## Proteome of osterix-cre-negative bone marrow stromal cells from adult tdTomato reporter mice (rows 1–200 of 800)

Bone marrow was flushed from adult mice carrying osterix-cre and a Cre-activated tdTomato reporter. Red cells were lysed, CD45-positive blood cells were removed with antibody-coated beads, and the remaining stromal cells were sorted by flow cytometry. This page covers the tdTomato-negative cells, the large majority of the stroma, in which the promoter of osterix (Sp7) has not been active. Osterix is a transcription factor that marks osteoblast and chondrocyte progenitors.

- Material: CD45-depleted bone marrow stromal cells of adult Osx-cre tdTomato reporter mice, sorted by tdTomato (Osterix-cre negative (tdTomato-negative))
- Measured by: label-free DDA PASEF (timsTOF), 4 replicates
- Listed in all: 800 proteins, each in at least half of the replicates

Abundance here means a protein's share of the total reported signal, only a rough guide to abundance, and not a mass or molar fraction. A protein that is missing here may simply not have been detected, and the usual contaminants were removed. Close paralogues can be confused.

| rank | gene | protein | abundance (ppm) | detected in |
| --- | --- | --- | --- | --- |
| 1 | H4c1 | Histone H4 | 120000 | 4/4 |
| 2 | Hist1h2bp/H2bc12/H2bc4/… | Histone H2B type 1-P | 90000 | 4/4 |
| 3 | Actg1 | Actin, cytoplasmic 2 | 77000 | 4/4 |
| 4 | H1-2 | Histone H1.2 | 44000 | 4/4 |
| 5 | Fn1 | Fibronectin | 28000 | 4/4 |
| 6 | Hsp90ab1 | Heat shock protein HSP 90-beta | 21000 | 4/4 |
| 7 | H1-5 | Histone H1.5 | 19000 | 4/4 |
| 8 | H1-4 | Histone H1.4 | 14000 | 4/4 |
| 9 | Rps27a/Uba52/Ubb/… | Ubiquitin-ribosomal protein eS31 fusion protein | 14000 | 4/4 |
| 10 | Gapdh | Glyceraldehyde-3-phosphate dehydrogenase | 12000 | 4/4 |
| 11 | Ppia | Peptidyl-prolyl cis-trans isomerase A | 12000 | 4/4 |
| 12 | Tuba1b | Tubulin alpha-1B chain | 11000 | 4/4 |
| 13 | Cfl1 | Cofilin-1 | 10000 | 4/4 |
| 14 | Ptma | Prothymosin alpha | 9600 | 4/4 |
| 15 | H1-1 | Histone H1.1 | 7500 | 4/4 |
| 16 | Stat3 | Signal transducer and activator of transcription 3 | 7400 | 4/4 |
| 17 | Pfn1 | Profilin-1 | 7300 | 4/4 |
| 18 | Hmgb1 | High mobility group protein B1 | 6800 | 4/4 |
| 19 | Hnrnpa2b1 | Heterogeneous nuclear ribonucleoproteins A2/B1 | 6800 | 4/4 |
| 20 | Tubb5 | Tubulin beta-5 chain | 6400 | 4/4 |
| 21 | Eef1a1 | Elongation factor 1-alpha 1 | 6200 | 4/4 |
| 22 | Eno1 | Alpha-enolase | 5200 | 4/4 |
| 23 | Hspa8 | Heat shock cognate 71 kDa protein | 5200 | 4/4 |
| 24 | Eef2 | Elongation factor 2 | 5100 | 4/4 |
| 25 | Ywhaz | 14-3-3 protein zeta/delta | 4900 | 4/4 |
| 26 | Col1a1 | Collagen alpha-1(I) chain | 4500 | 4/4 |
| 27 | Rpsa | Small ribosomal subunit protein uS2 | 4500 | 4/4 |
| 28 | Prdx2 | Peroxiredoxin-2 | 4300 | 4/4 |
| 29 | Ywhae | 14-3-3 protein epsilon | 4100 | 4/4 |
| 30 | Ran/Rasl2-9 | GTP-binding nuclear protein Ran | 3900 | 4/4 |
| 31 | Arhgdib | Rho GDP-dissociation inhibitor 2 | 3400 | 4/4 |
| 32 | Txn | Thioredoxin | 3300 | 4/4 |
| 33 | Aldh2 | Aldehyde dehydrogenase, mitochondrial | 3000 | 4/4 |
| 34 | Hnrnpa3 | Heterogeneous nuclear ribonucleoprotein A3 | 3000 | 4/4 |
| 35 | Rplp2 | Large ribosomal subunit protein P2 | 3000 | 4/4 |
| 36 | Hnrnpk | Heterogeneous nuclear ribonucleoprotein K | 2800 | 4/4 |
| 37 | Comp | Cartilage oligomeric matrix protein | 2800 | 4/4 |
| 38 | Hnrnpa1 | Heterogeneous nuclear ribonucleoprotein A1 | 2800 | 4/4 |
| 39 | Myh9 | Myosin-9 | 2800 | 4/4 |
| 40 | Rplp1 | Large ribosomal subunit protein P1 | 2800 | 4/4 |
| 41 | Blvrb | Flavin reductase (NADPH) | 2700 | 4/4 |
| 42 | Hnrnpab | Heterogeneous nuclear ribonucleoprotein A/B | 2700 | 4/4 |
| 43 | Slc25a5 | ADP/ATP translocase 2 | 2500 | 4/4 |
| 44 | Hnrnph1 | Heterogeneous nuclear ribonucleoprotein H | 2500 | 4/4 |
| 45 | Vim | Vimentin | 2500 | 4/4 |
| 46 | Ncl | Nucleolin | 2500 | 4/4 |
| 47 | Hnrnpd | Heterogeneous nuclear ribonucleoprotein D0 | 2400 | 4/4 |
| 48 | Actr3 | Actin-related protein 3 | 2300 | 4/4 |
| 49 | Hnrnpf | Heterogeneous nuclear ribonucleoprotein F | 2300 | 4/4 |
| 50 | Mif | Macrophage migration inhibitory factor | 2300 | 4/4 |
| 51 | Ldha | L-lactate dehydrogenase A chain | 2200 | 4/4 |
| 52 | Npm1 | Nucleophosmin | 2200 | 4/4 |
| 53 | Atp5f1a | ATP synthase F(1) complex subunit alpha, mitochondrial | 2200 | 4/4 |
| 54 | Atp5f1b | ATP synthase F(1) complex catalytic subunit beta, mitochondrial | 2100 | 4/4 |
| 55 | Mdh2 | Malate dehydrogenase, mitochondrial | 2100 | 4/4 |
| 56 | Tkt | Transketolase | 2100 | 4/4 |
| 57 | Hsp90aa1 | Heat shock protein HSP 90-alpha | 2000 | 4/4 |
| 58 | Tpi1 | Triosephosphate isomerase | 1900 | 4/4 |
| 59 | Tagln2 | Transgelin-2 | 1900 | 4/4 |
| 60 | Pgam1 | Phosphoglycerate mutase 1 | 1900 | 4/4 |
| 61 | Hmgb2 | High mobility group protein B2 | 1800 | 4/4 |
| 62 | Tubb4b | Tubulin beta-4B chain | 1800 | 4/4 |
| 63 | Apob | Apolipoprotein B-100 | 1800 | 4/4 |
| 64 | Khdrbs1 | KH domain-containing, RNA-binding, signal transduction-associated protein 1 | 1800 | 3/4 |
| 65 | Rps3 | Small ribosomal subunit protein uS3 | 1800 | 4/4 |
| 66 | Rpl11 | Large ribosomal subunit protein uL5 | 1800 | 4/4 |
| 67 | Ngp | Neutrophilic granule protein | 1800 | 4/4 |
| 68 | Rac2 | Ras-related C3 botulinum toxin substrate 2 | 1800 | 3/4 |
| 69 | Pkm | Pyruvate kinase PKM | 1700 | 4/4 |
| 70 | Macroh2a1 | Core histone macro-H2A.1 | 1700 | 4/4 |
| 71 | Arhgdia | Rho GDP-dissociation inhibitor 1 | 1700 | 4/4 |
| 72 | Fgg | Fibrinogen gamma chain | 1700 | 4/4 |
| 73 | Hnrnpu | Heterogeneous nuclear ribonucleoprotein U | 1700 | 4/4 |
| 74 | Ca2 | Carbonic anhydrase 2 | 1600 | 4/4 |
| 75 | Hba | Hemoglobin subunit alpha | 1600 | 4/4 |
| 76 | Calm3/Calm2/Calm1/… | Calmodulin-3 | 1600 | 3/4 |
| 77 | Pcna | Proliferating cell nuclear antigen | 1600 | 3/4 |
| 78 | Rps12 | Small ribosomal subunit protein eS12 | 1600 | 4/4 |
| 79 | Pcbp1 | Poly(rC)-binding protein 1 | 1600 | 4/4 |
| 80 | Stmn1 | Stathmin | 1500 | 4/4 |
| 81 | Coro1a | Coronin-1A | 1500 | 4/4 |
| 82 | Camp | Cathelicidin antimicrobial peptide | 1500 | 4/4 |
| 83 | Pgk1 | Phosphoglycerate kinase 1 | 1500 | 4/4 |
| 84 | Rplp0 | Large ribosomal subunit protein uL10 | 1500 | 4/4 |
| 85 | Zfp781a | Zinc finger protein 781A | 1500 | 4/4 |
| 86 | Lmnb1 | Lamin-B1 | 1500 | 4/4 |
| 87 | Psma6 | Proteasome subunit alpha type-6 | 1500 | 4/4 |
| 88 | Erh | Enhancer of rudimentary homolog | 1400 | 4/4 |
| 89 | Hnrnpa0 | Heterogeneous nuclear ribonucleoprotein A0 | 1400 | 4/4 |
| 90 | Clic1 | Chloride intracellular channel protein 1 | 1400 | 4/4 |
| 91 | Mdh1 | Malate dehydrogenase, cytoplasmic | 1400 | 4/4 |
| 92 | Hspa5 | Endoplasmic reticulum chaperone BiP | 1400 | 4/4 |
| 93 | Rpl23a | Large ribosomal subunit protein uL23 | 1400 | 4/4 |
| 94 | Vcp | Transitional endoplasmic reticulum ATPase | 1400 | 4/4 |
| 95 | Tpm3 | Tropomyosin alpha-3 chain | 1400 | 4/4 |
| 96 | Cbx3 | Chromobox protein homolog 3 | 1300 | 4/4 |
| 97 | Sfpq | Splicing factor, proline- and glutamine-rich | 1300 | 4/4 |
| 98 | Lcp1 | Plastin-2 | 1300 | 4/4 |
| 99 | Myl6 | Myosin light polypeptide 6 | 1300 | 4/4 |
| 100 | Rab6b/Rab6a/Rab39a | Ras-related protein Rab-6B | 1300 | 4/4 |
| 101 | Ahcy | Adenosylhomocysteinase | 1200 | 4/4 |
| 102 | Rps7 | Small ribosomal subunit protein eS7 | 1200 | 4/4 |
| 103 | Aldoa | Fructose-bisphosphate aldolase A | 1200 | 4/4 |
| 104 | Cap1 | Adenylyl cyclase-associated protein 1 | 1200 | 4/4 |
| 105 | Rack1 | Small ribosomal subunit protein RACK1 | 1200 | 4/4 |
| 106 | Pdia3 | Protein disulfide-isomerase A3 | 1200 | 4/4 |
| 107 | Rpl6 | Large ribosomal subunit protein eL6 | 1200 | 4/4 |
| 108 | Anp32e | Acidic leucine-rich nuclear phosphoprotein 32 family member E | 1200 | 4/4 |
| 109 | Hsp90b1 | Endoplasmin | 1200 | 4/4 |
| 110 | Rpl18 | Large ribosomal subunit protein eL18 | 1200 | 4/4 |
| 111 | Hnrnpc | Heterogeneous nuclear ribonucleoproteins C1/C2 | 1200 | 4/4 |
| 112 | Adck1 | AarF domain-containing protein kinase 1 | 1200 | 4/4 |
| 113 | Naca | Nascent polypeptide-associated complex subunit alpha | 1100 | 4/4 |
| 114 | Colec10 | Collectin-10 | 1100 | 4/4 |
| 115 | Rps19 | Small ribosomal subunit protein eS19 | 1100 | 4/4 |
| 116 | Vcl | Vinculin | 1100 | 4/4 |
| 117 | Anp32b | Acidic leucine-rich nuclear phosphoprotein 32 family member B | 1100 | 4/4 |
| 118 | Hspd1 | 60 kDa heat shock protein, mitochondrial | 1100 | 4/4 |
| 119 | Fus | RNA-binding protein FUS | 1100 | 4/4 |
| 120 | Ywhab | 14-3-3 protein beta/alpha | 1100 | 4/4 |
| 121 | Anp32a | Acidic leucine-rich nuclear phosphoprotein 32 family member A | 1000 | 4/4 |
| 122 | Sh3bgrl3 | SH3 domain-binding glutamic acid-rich-like protein 3 | 1000 | 4/4 |
| 123 | Psma5 | Proteasome subunit alpha type-5 | 1000 | 4/4 |
| 124 | Gdi2 | Rab GDP dissociation inhibitor beta | 1000 | 4/4 |
| 125 | Mpo | Myeloperoxidase | 1000 | 4/4 |
| 126 | Pa2g4 | Proliferation-associated protein 2G4 | 1000 | 4/4 |
| 127 | Rps8 | Small ribosomal subunit protein eS8 | 1000 | 4/4 |
| 128 | Ptbp1 | Polypyrimidine tract-binding protein 1 | 1000 | 4/4 |
| 129 | Set | Protein SET | 970 | 3/4 |
| 130 | Prdx1 | Peroxiredoxin-1 | 970 | 4/4 |
| 131 | Hadha | Trifunctional enzyme subunit alpha, mitochondrial | 950 | 3/4 |
| 132 | Taldo1 | Transaldolase | 940 | 4/4 |
| 133 | Rpl12 | Large ribosomal subunit protein uL11 | 920 | 4/4 |
| 134 | Eif4a1/Eif4a2 | Eukaryotic initiation factor 4A-I | 910 | 4/4 |
| 135 | F13a1 | Coagulation factor XIII A chain | 900 | 4/4 |
| 136 | Alb | Albumin | 900 | 4/4 |
| 137 | Tardbp | TAR DNA-binding protein 43 | 900 | 4/4 |
| 138 | Rpl9 | Large ribosomal subunit protein uL6 | 860 | 4/4 |
| 139 | Banf1 | Barrier-to-autointegration factor | 860 | 4/4 |
| 140 | Ywhaq | 14-3-3 protein theta | 850 | 4/4 |
| 141 | Cct3 | T-complex protein 1 subunit gamma | 850 | 4/4 |
| 142 | Tln1 | Talin-1 | 850 | 4/4 |
| 143 | Pcbp2 | Poly(rC)-binding protein 2 | 840 | 4/4 |
| 144 | Eef1g | Elongation factor 1-gamma | 840 | 4/4 |
| 145 | Akr1b1 | Aldo-keto reductase family 1 member B1 | 830 | 3/4 |
| 146 | Prdx4 | Peroxiredoxin-4 | 820 | 4/4 |
| 147 | Pgls | 6-phosphogluconolactonase | 820 | 4/4 |
| 148 | Rap1b/Rap1a | Ras-related protein Rap-1b | 820 | 4/4 |
| 149 | Msn | Moesin | 810 | 4/4 |
| 150 | Cct2 | T-complex protein 1 subunit beta | 800 | 4/4 |
| 151 | Syncrip | Heterogeneous nuclear ribonucleoprotein Q | 800 | 4/4 |
| 152 | Rgn | Regucalcin | 800 | 4/4 |
| 153 | Rpl23 | Large ribosomal subunit protein uL14 | 790 | 4/4 |
| 154 | Got2 | Aspartate aminotransferase, mitochondrial | 790 | 4/4 |
| 155 | Calr | Calreticulin | 780 | 4/4 |
| 156 | Ywhah | 14-3-3 protein eta | 770 | 4/4 |
| 157 | Rpl4 | Large ribosomal subunit protein uL4 | 770 | 4/4 |
| 158 | Rps3a | Small ribosomal subunit protein eS1 | 770 | 4/4 |
| 159 | Otog | Otogelin | 770 | 3/4 |
| 160 | Rps5 | Small ribosomal subunit protein uS7 | 770 | 4/4 |
| 161 | Rpl14 | Large ribosomal subunit protein eL14 | 750 | 4/4 |
| 162 | Rpl10a | Large ribosomal subunit protein uL1 | 750 | 4/4 |
| 163 | Hnrnpl | Heterogeneous nuclear ribonucleoprotein L | 740 | 4/4 |
| 164 | Rps6 | Small ribosomal subunit protein eS6 | 740 | 4/4 |
| 165 | Lbr | Delta(14)-sterol reductase LBR | 740 | 4/4 |
| 166 | Rbm3 | RNA-binding protein 3 | 740 | 4/4 |
| 167 | Rps13 | Small ribosomal subunit protein uS15 | 720 | 4/4 |
| 168 | Rps14 | Small ribosomal subunit protein uS11 | 720 | 3/4 |
| 169 | Ybx1/Ybx2/Ybx3 | Y-box-binding protein 1 | 720 | 4/4 |
| 170 | Lsp1 | Lymphocyte-specific protein 1 | 700 | 4/4 |
| 171 | Ddx5 | Probable ATP-dependent RNA helicase DDX5 | 700 | 4/4 |
| 172 | P4hb | Protein disulfide-isomerase | 700 | 4/4 |
| 173 | Hspe1 | 10 kDa heat shock protein, mitochondrial | 700 | 4/4 |
| 174 | Rps25 | Small ribosomal subunit protein eS25 | 690 | 4/4 |
| 175 | Parp1 | Poly [ADP-ribose] polymerase 1 | 680 | 4/4 |
| 176 | Nap1l1 | Nucleosome assembly protein 1-like 1 | 680 | 4/4 |
| 177 | Prep | Prolyl endopeptidase | 670 | 4/4 |
| 178 | Rpl7 | Large ribosomal subunit protein uL30 | 670 | 4/4 |
| 179 | Hnrnpm | Heterogeneous nuclear ribonucleoprotein M | 670 | 4/4 |
| 180 | Rpl13 | Large ribosomal subunit protein eL13 | 670 | 4/4 |
| 181 | Rps2 | Small ribosomal subunit protein uS5 | 640 | 4/4 |
| 182 | Trim28 | Transcription intermediary factor 1-beta | 640 | 4/4 |
| 183 | S100a11 | Protein S100-A11 | 630 | 4/4 |
| 184 | Col6a1 | Collagen alpha-1(VI) chain | 630 | 4/4 |
| 185 | Mthfd1l | Monofunctional C1-tetrahydrofolate synthase, mitochondrial | 630 | 4/4 |
| 186 | Ndufa4 | Cytochrome c oxidase subunit NDUFA4 | 630 | 4/4 |
| 187 | Rps4x | Small ribosomal subunit protein eS4 | 630 | 4/4 |
| 188 | Rpl7a | Large ribosomal subunit protein eL8 | 630 | 4/4 |
| 189 | Ddx39b | Spliceosome RNA helicase Ddx39b | 630 | 4/4 |
| 190 | Gsta2/Gsta1/Gsta3 | Glutathione S-transferase A2 | 620 | 4/4 |
| 191 | Elavl1 | ELAV-like protein 1 | 620 | 3/4 |
| 192 | Pebp1 | Phosphatidylethanolamine-binding protein 1 | 620 | 4/4 |
| 193 | Rps10 | Small ribosomal subunit protein eS10 | 620 | 4/4 |
| 194 | Crip1 | Cysteine-rich protein 1 | 610 | 4/4 |
| 195 | Phgdh | D-3-phosphoglycerate dehydrogenase | 610 | 4/4 |
| 196 | Igfbp2 | Insulin-like growth factor-binding protein 2 | 600 | 4/4 |
| 197 | Snrpd3 | Small nuclear ribonucleoprotein Sm D3 | 600 | 4/4 |
| 198 | Arf1/Arf3/Arf2 | ADP-ribosylation factor 1 | 590 | 4/4 |
| 199 | Sod1 | Superoxide dismutase [Cu-Zn] | 590 | 4/4 |
| 200 | Canx | Calnexin | 590 | 4/4 |

Histones, actin, tubulins and glycolytic and chaperone proteins dominate the top of the list, as expected for whole cells. Fibronectin ranks among the most abundant proteins, with collagen I and cartilage oligomeric matrix protein also present, which fits matrix-producing stroma. Chitinase-like protein 3, S100-A9 and beta-globin, which rank above collagen I, point to leftover myeloid and red blood cells despite the CD45 depletion and red cell lysis, so the population is less pure than the name suggests. Values are each protein's percentage share of the total signal, not absolute amounts.